== PF3D7_0507800 Uncharacterized protein in Plasmodium falciparum [Q8I425] ==

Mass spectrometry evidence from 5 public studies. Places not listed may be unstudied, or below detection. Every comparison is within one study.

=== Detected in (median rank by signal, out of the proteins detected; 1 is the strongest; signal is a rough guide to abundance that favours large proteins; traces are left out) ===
* stage V gametocytes | no. 850 of 2300 (1 study)
* asexual blood stage (Plasmodium falciparum with Homo sapiens) | no. 1500 of 5900 (1 study)
* cultured cells | no. 1400 of 3800 (2 studies, 1200 to 1500)
* cultured cells (Plasmodium falciparum with Homo sapiens) | no. 1500 of 2500 (1 study)
* gametocytes | no. 2700 of 4300 (1 study)